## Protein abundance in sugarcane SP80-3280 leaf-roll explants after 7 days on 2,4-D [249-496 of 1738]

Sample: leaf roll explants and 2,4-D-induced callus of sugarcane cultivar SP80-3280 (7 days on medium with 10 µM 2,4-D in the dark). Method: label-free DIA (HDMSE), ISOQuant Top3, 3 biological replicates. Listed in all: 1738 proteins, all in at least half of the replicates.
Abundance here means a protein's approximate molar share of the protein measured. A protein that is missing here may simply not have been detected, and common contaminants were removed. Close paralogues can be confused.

249. probable inactive UDP-arabinopyranose mutase 2 isoform X2 (Sspon.05G0002120-1A) [960 ppm]
250. eukaryotic translation initiation factor 3 subunit B-like (Sspon.01G0014960-1A) [960 ppm]
251. phospholipid transfer protein 1 (Sspon.07G0018130-2C) [950 ppm]
252. 60S ribosomal protein L6-like (Sspon.05G0009180-1A) [950 ppm]
253. tubulin alpha-1 chain (Sspon.01G0027630-1A) [950 ppm]
254. triosephosphate isomerase, cytosolic-like (Sspon.03G0002980-1A) [950 ppm]
255. monodehydroascorbate reductase 4, cytosolic (Sspon.06G0004300-2D) [950 ppm]
256. HMG-Y-related protein A (Sspon.06G0006110-3C) [950 ppm]
257. ATP-citrate synthase beta chain protein 1 (Sspon.03G0034420-1B) [940 ppm]
258. elongation factor Tu, mitochondrial (Sspon.01G0032950-1A) [930 ppm]
259. probable receptor-like protein kinase At1g80640 (Sspon.04G0016800-1P) [930 ppm]
260. eukaryotic initiation factor 4A (Sspon.04G0018470-1P) [930 ppm]
261. Cysteine proteinase inhibitor 8 (Sspon.01G0033960-1A) [930 ppm]
262. protein usf (Sspon.03G0013850-3C) [920 ppm]
263. ruBisCO large subunit-binding protein subunit alpha (Sspon.01G0033710-1A) [920 ppm]
264. 60S ribosomal protein L10a (Sspon.06G0004210-1P) [920 ppm]
265. 60S ribosomal protein L5-1 (Sspon.03G0001320-1A) [920 ppm]
266. ketol-acid reductoisomerase, chloroplastic (Sspon.03G0010130-1A) [920 ppm]
267. adenosine kinase 2 (Sspon.04G0008080-1A) [920 ppm]
268. catalase (Sspon.08G0000830-1A) [910 ppm]
269. glycine-rich protein 2-like (Sspon.05G0003520-1A) [910 ppm]
270. pyruvate decarboxylase 1-like (Sspon.03G0021200-1A) [910 ppm]
271. Aspartic proteinase A1 (Sspon.03G0009670-1P) [910 ppm]
272. Heat shock protein 4 (Sspon.07G0011510-1A) [910 ppm]
273. T-complex protein 1 subunit delta (Sspon.01G0001060-2B) [910 ppm]
274. superoxide dismutase (Sspon.01G0009830-2B) [910 ppm]
275. beta-glucosidase BoGH3B-like (Sspon.01G0007600-1A) [900 ppm]
276. Pathogenesis-related protein 1 (Sspon.02G0022820-1A) [900 ppm]
277. 40S ribosomal protein S2-3 (Sspon.02G0022460-2P) [890 ppm]
278. proteasome subunit alpha type-4-2 (Sspon.08G0013780-1A) [890 ppm]
279. cationic peroxidase SPC4-like (Sspon.02G0032070-1A) [890 ppm]
280. 26S proteasome regulatory subunit 7A (Sspon.04G0026340-1B) [890 ppm]
281. glycine-rich RNA-binding protein 2, mitochondrial (Sspon.03G0028260-1P) [890 ppm]
282. probable glutathione S-transferase GSTU6 (Sspon.01G0013400-1A) [890 ppm]
283. Serine/threonine-protein phosphatase 2A 65 kDa regulatory subunit A beta isoform (Sspon.08G0016530-2B) [880 ppm]
284. Nuclear transport factor 2 (Sspon.06G0020080-1B) [880 ppm]
285. 60S ribosomal protein L7-3-like (Sspon.05G0003770-1A) [880 ppm]
286. polyphenol oxidase I, chloroplastic-like (Sspon.06G0009750-2B) [880 ppm]
287. 26S proteasome non-ATPase regulatory subunit 4 (Sspon.01G0037080-1B) [870 ppm]
288. protein RETICULATA-RELATED 3, chloroplastic-like (Sspon.03G0040220-1C) [870 ppm]
289. dehydrin COR410 (Sspon.04G0012140-2B) [870 ppm]
290. Linoleate 9S-lipoxygenase 2 (Sspon.03G0001400-1P) [870 ppm]
291. MLP-like protein 423 (Sspon.05G0009630-2B) [860 ppm]
292. Dihydroxy-acid dehydratase chloroplastic (Sspon.06G0004460-1A) [850 ppm]
293. Clathrin heavy chain 2 -like protein (Sspon.07G0027940-1P) [850 ppm]
294. Bowman-Birk type bran trypsin inhibitor (Sspon.05G0025080-2D) [850 ppm]
295. cinnamoyl-CoA reductase 1 (Sspon.04G0013460-1P) [850 ppm]
296. asparagine--tRNA ligase, cytoplasmic 1 (Sspon.03G0033880-1B) [850 ppm]
297. DNA-binding protein MNB1B (Sspon.08G0000620-4D) [850 ppm]
298. 26S proteasome non-ATPase regulatory subunit 13 homolog B-like (Sspon.01G0053990-1C) [850 ppm]
299. methyl-CpG-binding domain-containing protein 11-like (Sspon.02G0053370-2D) [850 ppm]
300. DEAD-box ATP-dependent RNA helicase 15-like (Sspon.07G0000580-1A) [850 ppm]
301. WD-40 repeat-containing protein MSI4 (Sspon.03G0007870-1A) [850 ppm]
302. protein disulfide-isomerase (Sspon.05G0017460-1A) [850 ppm]
303. prohibitin-2, mitochondrial-like (Sspon.02G0040450-2D) [840 ppm]
304. acyl-CoA-binding protein (Sspon.08G0017120-1A) [840 ppm]
305. Proteasome subunit beta type-6 (Sspon.08G0015870-1A) [840 ppm]
306. cortical cell-delineating protein precursor (Sspon.05G0024110-1B) [840 ppm]
307. hsp70-Hsp90 organizing protein (Sspon.04G0007360-2B) [840 ppm]
308. 60S ribosomal protein L8 (Sspon.02G0020180-1A) [830 ppm]
309. Mitochondrial phosphate carrier protein 3, mitochondrial (Sspon.04G0002660-3C) [830 ppm]
310. ATP synthase subunit delta', mitochondrial (Sspon.02G0007110-1A) [830 ppm]
311. RGG repeats nuclear RNA binding protein A-like (Sspon.03G0007520-2P) [830 ppm]
312. Nascent polypeptide-associated complex alpha subunit-like protein (Sspon.01G0009760-4D) [830 ppm]
313. proteasome subunit alpha type-1 (Sspon.04G0029110-1B) [830 ppm]
314. sulfite reductase [ferredoxin], chloroplastic (Sspon.07G0004610-1A) [820 ppm]
315. VAMP-like protein YKT61 (Sspon.03G0029220-1B) [820 ppm]
316. 26S proteasome non-ATPase regulatory subunit 2 homolog A (Sspon.04G0018460-2C) [810 ppm]
317. NAP1-related protein 2 (Sspon.04G0009800-1A) [810 ppm]
318. 40S ribosomal protein S4 (Sspon.01G0032270-3D) [810 ppm]
319. pyruvate kinase 1, cytosolic (Sspon.05G0019670-1A) [810 ppm]
320. Linoleate 9S-lipoxygenase 2 (Sspon.03G0028790-1B) [810 ppm]
321. peptidyl-prolyl cis-trans isomerase CYP19-4-like isoform X2 (Sspon.08G0017570-1B) [810 ppm]
322. probable histone H2A variant 3 (Sspon.01G0028210-1A) [810 ppm]
323. EF hand family protein (Sspon.01G0012260-1A) [800 ppm]
324. NADH dehydrogenase [ubiquinone] flavoprotein 1, mitochondrial (Sspon.02G0002180-1A) [800 ppm]
325. Glutathione S-transferase F8, chloroplastic (Sspon.01G0001990-1A) [800 ppm]
326. glutathione S-transferase F11 (Sspon.01G0001970-1A) [800 ppm]
327. 40S ribosomal protein S11 (Sspon.05G0002580-1A) [800 ppm]
328. 40s ribosomal protein s15a-1 (Sspon.07G0006500-1A) [800 ppm]
329. glucose-6-phosphate 1-dehydrogenase, cytoplasmic isoform-like (Sspon.04G0008880-1A) [800 ppm]
330. glutathione reductase, cytosolic (Sspon.04G0000920-1A) [800 ppm]
331. alpha/beta-Hydrolases superfamily protein (Sspon.07G0008450-2P) [790 ppm]
332. Cell division control protein 48 homolog D (Sspon.01G0018700-1A) [790 ppm]
333. Proteasome subunit alpha type-3 (Sspon.02G0002320-1A) [790 ppm]
334. ruBisCO large subunit-binding protein subunit beta, chloroplastic (Sspon.08G0024130-1B) [790 ppm]
335. Heat shock protein Hsp90 (Sspon.02G0011980-1A) [790 ppm]
336. 40S ribosomal protein S5 (Sspon.06G0032650-2D) [790 ppm]
337. protein disulfide isomerase-like 2-1 (Sspon.03G0014720-3P) [790 ppm]
338. ras-related protein RIC1 (Sspon.03G0004860-1A) [780 ppm]
339. cell division cycle 5-like protein (Sspon.03G0044930-1D) [780 ppm]
340. 26S proteasome regulatory subunit 4 homolog (Sspon.02G0036140-1B) [780 ppm]
341. probable mitochondrial import receptor subunit TOM20 (Sspon.03G0000390-2D) [780 ppm]
342. succinate--CoA ligase (Sspon.04G0008180-1P) [780 ppm]
343. ricin B-like lectin R40C1 (Sspon.01G0008860-1A) [780 ppm]
344. 26S proteasome regulatory subunit S10B homolog B (Sspon.04G0015600-3D) [780 ppm]
345. coatomer subunit beta-2 (Sspon.03G0016320-1A) [780 ppm]
346. Alanine aminotransferase 2 (Sspon.01G0042790-2C) [770 ppm]
347. dihydrolipoyl dehydrogenase 1, mitochondrial (Sspon.03G0014960-3C) [770 ppm]
348. NAD(P)H dehydrogenase (quinone) FQR1 (Sspon.03G0030500-1B) [770 ppm]
349. proteasome subunit alpha type-5 (Sspon.01G0002910-3C) [770 ppm]
350. prohibitin-3, mitochondrial-like (Sspon.04G0025040-1P) [770 ppm]
351. probable chalcone--flavonone isomerase 3 (Sspon.07G0018110-4D) [770 ppm]
352. glycine-rich RNA binding protein (Sspon.02G0045790-3D) [760 ppm]
353. 2-pyrone-4,6-dicarboxylate hydrolase-like (Sspon.05G0012350-1A) [760 ppm]
354. 60S ribosomal protein L27a-3 (Sspon.02G0003430-1A) [760 ppm]
355. ATP synthase subunit beta, mitochondrial-like (Sspon.03G0008800-3C) [750 ppm]
356. adenosine kinase 2 (Sspon.04G0008080-1P) [750 ppm]
357. eukaryotic translation initiation factor 5A (Sspon.02G0004110-2B) [750 ppm]
358. Probable L-ascorbate peroxidase 4, peroxisomal (Sspon.06G0003940-1A) [750 ppm]
359. 60S ribosomal protein L23a (Sspon.05G0003730-2C) [750 ppm]
360. 60S ribosomal protein L6 (Sspon.04G0024940-2C) [750 ppm]
361. Alcohol dehydrogenase 1 (Sspon.05G0016040-1P) [750 ppm]
362. expansin-B15-like isoform X2 (Sspon.05G0005760-3D) [750 ppm]
363. acyl-CoA-binding protein (Sspon.06G0010700-1A) [750 ppm]
364. Glycine-rich RNA-binding protein RZ1A (Sspon.01G0031950-2D) [750 ppm]
365. proteasome subunit alpha type-7-B (Sspon.06G0003910-1P) [740 ppm]
366. formin-like protein 16 (Sspon.04G0003870-4D) [740 ppm]
367. 26S proteasome non-ATPase regulatory subunit 11 homolog (Sspon.05G0010680-1A) [740 ppm]
368. NADP-dependent glyceraldehyde-3-phosphate dehydrogenase (Sspon.06G0005670-1A) [740 ppm]
369. malate dehydrogenase, mitochondrial (Sspon.03G0010210-3C) [740 ppm]
370. pyruvate kinase 1, cytosolic (Sspon.05G0019670-4D) [740 ppm]
371. probable apyrase 3 (Sspon.05G0020680-3P) [740 ppm]
372. auxin-induced in root cultures protein 12-like (Sspon.06G0002400-3D) [740 ppm]
373. sulfite reductase [ferredoxin], chloroplastic (Sspon.07G0004610-2B) [740 ppm]
374. Peroxidase 1-like (Sspon.03G0015030-2P) [740 ppm]
375. T-complex protein 1 subunit beta (Sspon.03G0017690-2B) [740 ppm]
376. aquaporin PIP1-2 (Sspon.04G0006710-1A) [730 ppm]
377. peroxidase 2-like (Sspon.04G0011700-2D) [730 ppm]
378. glyoxysomal fatty acid beta-oxidation multifunctional protein MFP-a (Sspon.03G0014490-1A) [730 ppm]
379. V-type proton ATPase subunit E-like (Sspon.03G0009900-2B) [730 ppm]
380. phosphoglycerate kinase, chloroplastic (Sspon.03G0004290-1P) [730 ppm]
381. 40S ribosomal protein S8 (Sspon.04G0003910-1A) [730 ppm]
382. 60S ribosomal protein L28-1-like (Sspon.07G0003170-1A) [720 ppm]
383. stress-response A/B barrel domain-containing protein At5g22580-like (Sspon.07G0018380-1A) [720 ppm]
384. adenylate kinase 4 (Sspon.06G0010370-4P) [720 ppm]
385. phospholipid transfer protein 1 (Sspon.07G0018180-1A) [720 ppm]
386. 26S proteasome non-ATPase regulatory subunit 14 homolog (Sspon.03G0016950-2B) [720 ppm]
387. proteasome subunit beta type-4 (Sspon.02G0048980-2D) [720 ppm]
388. 60S ribosomal protein L18 (Sspon.07G0012580-1T) [720 ppm]
389. argininosuccinate synthase, chloroplastic (Sspon.07G0037760-2P) [720 ppm]
390. FAM10 family protein (Sspon.04G0033310-1C) [720 ppm]
391. glucose-6-phosphate isomerase, cytosolic (Sspon.01G0028910-2B) [720 ppm]
392. 60S ribosomal protein L5-1 (Sspon.01G0034580-2D) [710 ppm]
393. heat shock 70 kDa protein, mitochondrial-like (Sspon.02G0011520-1A) [710 ppm]
394. cysteine proteinase inhibitor 12 (Sspon.03G0034930-1B) [710 ppm]
395. transketolase, chloroplastic (Sspon.07G0011900-1A) [700 ppm]
396. Histone h1 (Sspon.01G0048510-1B) [700 ppm]
397. pyruvate dehydrogenase E1 component subunit beta-2, mitochondrial (Sspon.02G0010620-2B) [700 ppm]
398. non-specific lipid-transfer protein 3-like (Sspon.07G0018170-2B) [700 ppm]
399. glyceraldehyde-3-phosphate dehydrogenase, cytosolic (Sspon.04G0017360-2B) [700 ppm]
400. Nucleosome assembly protein 1 (Sspon.07G0003200-2B) [700 ppm]
401. aromatic aminotransferase ISS1 (Sspon.03G0022100-1A) [690 ppm]
402. probable pyridoxal 5'-phosphate synthase subunit PDX1.1 (Sspon.02G0026110-1A) [690 ppm]
403. Zinc finger BED domain-containing protein RICESLEEPER 2-like (Sspon.02G0000790-1T) [690 ppm]
404. Alpha-galactosidase precursor (Sspon.01G0020210-2B) [690 ppm]
405. SKP1-like protein 1 (Sspon.06G0013850-2B) [690 ppm]
406. 40S ribosomal protein S20 (Sspon.08G0016200-1A) [690 ppm]
407. oryzain alpha chain (Sspon.05G0002290-1A) [690 ppm]
408. plasminogen activator inhibitor 1 RNA-binding protein (Sspon.03G0007520-3D) [690 ppm]
409. UBP1-associated protein 2C (Sspon.03G0011340-3C) [690 ppm]
410. calnexin homolog (Sspon.05G0012190-2C) [690 ppm]
411. NHP2-like protein 1 (Sspon.01G0002060-1A) [690 ppm]
412. stem-specific protein TSJT1-like (Sspon.07G0016560-2C) [680 ppm]
413. translationally-controlled tumor protein (Sspon.04G0030010-2C) [680 ppm]
414. zeamatin-like protein (Sspon.02G0034650-1B) [680 ppm]
415. UDP-glucose 6-dehydrogenase 4 (Sspon.01G0006050-1A) [680 ppm]
416. heat shock 70 kDa protein, mitochondrial-like (Sspon.01G0021730-2B) [680 ppm]
417. 26S proteasome regulatory subunit 6B homolog (Sspon.01G0006140-1P) [680 ppm]
418. 70 kDa peptidyl-prolyl isomerase (Sspon.06G0002460-1A) [680 ppm]
419. 26S proteasome regulatory subunit 8 homolog A (Sspon.04G0015330-1A) [670 ppm]
420. 60S ribosomal protein L32-1 (Sspon.02G0011010-1A) [670 ppm]
421. Pseudouridine synthase family protein (Sspon.07G0000790-2C) [670 ppm]
422. citrate synthase 4, mitochondrial-like (Sspon.04G0015990-1A) [670 ppm]
423. Glutamate synthase 1 (Sspon.03G0009080-3C) [670 ppm]
424. spermidine synthase 1 (Sspon.02G0020240-4D) [670 ppm]
425. 60S ribosomal protein L3 (Sspon.05G0018670-1A) [670 ppm]
426. Ubiquitin receptor RAD23c (Sspon.08G0010390-2C) [670 ppm]
427. Aconitate hydratase 3 mitochondrial (Sspon.05G0015490-2D) [670 ppm]
428. probable mediator of RNA polymerase II transcription subunit 37c (Sspon.07G0006270-2B) [660 ppm]
429. Peptidase M1 family protein (Sspon.06G0000200-2P) [660 ppm]
430. methylenetetrahydrofolate reductase 1 (Sspon.01G0042430-1B) [660 ppm]
431. 60S ribosomal protein L10-3 (Sspon.01G0022700-1A) [660 ppm]
432. protein SRC2 homolog (Sspon.02G0018440-2B) [660 ppm]
433. ribonucleoside-diphosphate reductase large subunit (Sspon.08G0013730-2B) [660 ppm]
434. glutathione S-transferase 4 (Sspon.07G0013140-1A) [650 ppm]
435. NADH--cytochrome b5 reductase 1 (Sspon.03G0030050-1B) [650 ppm]
436. ATP synthase subunit O, mitochondrial (Sspon.04G0005220-1A) [650 ppm]
437. Allene oxide cyclase, chloroplastic (Sspon.01G0012880-3C) [650 ppm]
438. ubiquitin-like protein SMT3 (Sspon.03G0004720-1A) [650 ppm]
439. Nucleolin 1 (Sspon.06G0009700-1A) [650 ppm]
440. 60S ribosomal protein L4-1-like (Sspon.05G0015540-1A) [650 ppm]
441. cell wall protein IFF6-like (Sspon.02G0034520-1B) [640 ppm]
442. ras-related protein RABE1c (Sspon.01G0031230-1A) [640 ppm]
443. glycine--tRNA ligase, mitochondrial 1-like (Sspon.05G0012390-1A) [640 ppm]
444. V-type proton ATPase catalytic subunit A (Sspon.04G0017180-4D) [640 ppm]
445. phospholipase d alpha 1 (Sspon.02G0045710-1B) [640 ppm]
446. putative cytochrome c oxidase subunit 5b-like (Sspon.03G0011500-1A) [640 ppm]
447. patellin-3 isoform X2 (Sspon.07G0007390-1A) [640 ppm]
448. putative aconitate hydratase, cytoplasmic (Sspon.01G0002150-3C) [640 ppm]
449. 6-phosphogluconate dehydrogenase, decarboxylating 2, chloroplastic (Sspon.06G0032610-1C) [640 ppm]
450. chitinase (Sspon.08G0024680-1P) [630 ppm]
451. probable 6-phosphogluconolactonase 4, chloroplastic (Sspon.02G0009630-1A) [630 ppm]
452. 60S ribosomal protein L14-1 (Sspon.02G0008520-1A) [630 ppm]
453. deoxyuridine 5'-triphosphate nucleotidohydrolase (Sspon.01G0025100-1A) [630 ppm]
454. probable 26S proteasome non-ATPase regulatory subunit 3 (Sspon.06G0004000-3C) [630 ppm]
455. GTP-binding nuclear protein Ran-3 (Sspon.08G0026320-1C) [630 ppm]
456. eukaryotic translation initiation factor 3 subunit G (Sspon.06G0012570-1A) [630 ppm]
457. glycine--tRNA ligase, mitochondrial 1-like (Sspon.06G0002990-1A) [630 ppm]
458. 2-alkenal reductase (NADP(+)-dependent) (Sspon.03G0017900-1P) [630 ppm]
459. V-type proton ATPase catalytic subunit A (Sspon.04G0017180-2P) [630 ppm]
460. cysteine protease XCP2-like (Sspon.07G0027610-1B) [620 ppm]
461. Aspartate--tRNA ligase 2 cytoplasmic (Sspon.03G0024450-2B) [620 ppm]
462. Cathepsin B-like cysteine proteinase 3 (Sspon.02G0036590-2C) [620 ppm]
463. beta-expansin 1a precursor (Sspon.01G0014180-1P) [620 ppm]
464. 40S ribosomal protein S15 (Sspon.01G0048570-1P) [620 ppm]
465. fasciclin-like arabinogalactan protein 7 (Sspon.06G0001370-1A) [610 ppm]
466. glutathione S-transferase GSTF2 (Sspon.01G0032830-2B) [610 ppm]
467. ubiquitin-fold modifier 1 (Sspon.07G0029590-2C) [610 ppm]
468. nucleosome assembly protein 1 (Sspon.08G0014990-2B) [610 ppm]
469. guanosine nucleotide diphosphate dissociation inhibitor 2 (Sspon.07G0007790-1A) [600 ppm]
470. aspartate-semialdehyde dehydrogenase (Sspon.01G0028570-1A) [600 ppm]
471. eukaryotic translation initiation factor 3 subunit I (Sspon.02G0026680-3C) [600 ppm]
472. legumin-like protein (Sspon.07G0015170-1A) [600 ppm]
473. Sspon.06G0001460-1A [600 ppm]
474. Tubulin beta-4 chain (Sspon.01G0029450-3D) [600 ppm]
475. KH domain-containing protein (Sspon.04G0027390-2C) [600 ppm]
476. Proline--tRNA ligase cytoplasmic (Sspon.06G0003740-1P) [590 ppm]
477. T-complex protein 1 subunit gamma (Sspon.01G0035900-1B) [590 ppm]
478. T-complex protein 1 subunit eta (Sspon.04G0013530-1A) [590 ppm]
479. importin subunit alpha-1a (Sspon.03G0035170-1B) [590 ppm]
480. 26S proteasome non-ATPase regulatory subunit 6 (Sspon.04G0008920-1P) [590 ppm]
481. leucine aminopeptidase 2, chloroplastic (Sspon.04G0001610-1T) [590 ppm]
482. 60S ribosomal protein L15 (Sspon.02G0023790-2B) [590 ppm]
483. 40S ribosomal protein S13 (Sspon.06G0013710-1A) [580 ppm]
484. 26S proteasome non-ATPase regulatory subunit 7 homolog A (Sspon.05G0001800-3D) [580 ppm]
485. putative disease resistance RPP13-like protein 1 (Sspon.08G0000390-3C) [580 ppm]
486. heat shock cognate 70 kDa protein-like (Sspon.01G0052010-1C) [570 ppm]
487. peroxiredoxin-2C (Sspon.03G0011410-1A) [570 ppm]
488. ribonuclease TUDOR 1-like (Sspon.04G0011310-3C) [570 ppm]
489. probable mediator of RNA polymerase II transcription subunit 36b (Sspon.04G0000320-1A) [570 ppm]
490. Cytochrome c1 1 heme protein mitochondrial (Sspon.06G0004340-1A) [570 ppm]
491. V-type proton ATPase subunit G1-like (Sspon.02G0041180-2C) [570 ppm]
492. Histone deacetylase HDT2 (Sspon.07G0003330-2B) [570 ppm]
493. T-complex protein 1 subunit alpha (Sspon.04G0001820-1A) [570 ppm]
494. serine/arginine-rich-splicing factor SR34 (Sspon.01G0009460-2B) [570 ppm]
495. 60S ribosomal protein L17 (Sspon.06G0002660-1A) [560 ppm]
496. macrophage migration inhibitory factor homolog isoform X1 (Sspon.05G0030670-1P) [560 ppm]